ndhC, NADH-quinone oxidoreductase subunit A, Acinetobacter baumannii [V5VGE5]

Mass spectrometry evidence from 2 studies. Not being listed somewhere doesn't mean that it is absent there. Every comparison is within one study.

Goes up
- lyophilized vs flash-frozen cell pellets before bead-beating — cultured Acinetobacter baumannii multi-drug resistant environmental strain AB472 cells grown in LB broth — 5.6-fold (n=5)

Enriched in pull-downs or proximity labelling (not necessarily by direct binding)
- 1x MIC photoaffinity probe with UV vs DMSO control without probe — Acinetobacter baumannii ATCC 17978 cultures, streptavidin pull-downs after photoaffinity labelling — 4.9-fold (n=4)
- 1x MIC photoaffinity probe with UV vs the same probe without UV — Acinetobacter baumannii ATCC 17978 cultures, streptavidin pull-downs after photoaffinity labelling — 3.8-fold (n=4)